Title: LOC100814135 Non-specific lipid-transfer protein in Glycine max [I1JL08]

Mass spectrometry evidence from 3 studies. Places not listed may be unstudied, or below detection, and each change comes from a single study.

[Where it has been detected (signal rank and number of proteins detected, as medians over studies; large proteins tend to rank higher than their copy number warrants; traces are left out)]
- seed: no. 510 of 3500 (1 study)
- tofu: no. 370 of 1300 (1 study)
- alternative protein food: no. 830 of 4300 (1 study)
- tempeh (microbial community with Glycine max): no. 460 of 1100 (1 study)
- miso (microbial community with Glycine max): no. 520 of 1200 (1 study)